## Arabidopsis thaliana SMD1B, Small nuclear ribonucleoprotein SmD1b

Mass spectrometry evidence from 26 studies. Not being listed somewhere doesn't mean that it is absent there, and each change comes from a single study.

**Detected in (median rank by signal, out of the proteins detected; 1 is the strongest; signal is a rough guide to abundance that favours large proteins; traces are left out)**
cultured cells	#850 of 3500 (3 studies, 260 to 2700)
seed	#2200 of 7800 (1 study)
root	#2400 of 6600 (5 studies, 1600 to 3100)
leaf	#2300 of 3700 (3 studies, 2100 to 2400)
seedling	#2700 of 5400 (7 studies, 2000 to 3600)
whole plant	#2900 of 4900 (3 studies, 2300 to 4100)
shoot	#3900 of 6000 (3 studies, 1900 to 4000)

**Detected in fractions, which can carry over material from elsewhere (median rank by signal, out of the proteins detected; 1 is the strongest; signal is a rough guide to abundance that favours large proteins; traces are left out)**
inflorescence, nuclei-enriched extract	#680 of 3200 (1 study)
cultured cells, clathrin-coated vesicles	#920 of 3400 (1 study)
seed, monosomes	#1700 of 6300 (1 study)

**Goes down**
Cvi-0 vs Col-0, imbibed seeds, polysomal fraction, in seeds of Arabidopsis thaliana accession Cvi-0 vs seeds of Arabidopsis thaliana accession Col-0: 3.5× (n=3)
nitrogen starvation vs control with nitrogen, in atg5 knockout, in Arabidopsis thaliana plants: 2.1× (n=4)
nitrogen starvation vs control with nitrogen, in atg7 knockout, in Arabidopsis thaliana plants: 1.8× (n=4)
nitrogen starvation vs control with nitrogen, in atg8 nine-gene mutant, in Arabidopsis thaliana plants: 1.7× (n=4)

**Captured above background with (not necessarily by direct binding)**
ACINUS-TurboID vs TurboID-YFP control, in streptavidin pull-downs from 10-day-old Arabidopsis thaliana seedlings: 7× (n=3)
RSB-TurboID pull-down vs YFP-TurboID control, in streptavidin pull-downs from biotin-treated Arabidopsis thaliana seedlings expressing TurboID fusions: 3.4× (n=3)